AARS1, Alanine--tRNA ligase in Bos taurus

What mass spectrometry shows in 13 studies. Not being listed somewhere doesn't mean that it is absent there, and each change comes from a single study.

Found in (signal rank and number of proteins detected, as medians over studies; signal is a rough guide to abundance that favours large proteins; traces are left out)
• arcuate nucleus; no. 330 of 4300 (1 study)
• rumen epithelium; no. 460 of 3000 (1 study)
• myoblasts; no. 660 of 4800 (1 study)
• kidney; no. 700 of 5200 (1 study)
• granulosa cells; no. 660 of 4100 (1 study)
• cerebral cortex; no. 380 of 1200 (1 study)
• endometrial epithelial cells; no. 480 of 1700 (1 study)
• blastocyst; no. 570 of 2300 (1 study)
• submandibular gland; no. 720 of 3100 (1 study)
• corpus luteum; no. 700 of 1700 (1 study)

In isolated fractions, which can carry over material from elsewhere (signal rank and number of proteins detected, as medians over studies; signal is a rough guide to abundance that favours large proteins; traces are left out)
• BL20 cells, extracellular vesicles (Bos taurus with Theileria annulata); no. 150 of 810 (1 study)
• rod outer segments, membranes; no. 800 of 2900 (1 study)

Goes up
• pools of 4 in vivo-developed embryos from Holstein donor cows; blastocyst vs 8-12 cell stage: quantified only in blastocyst (n=4)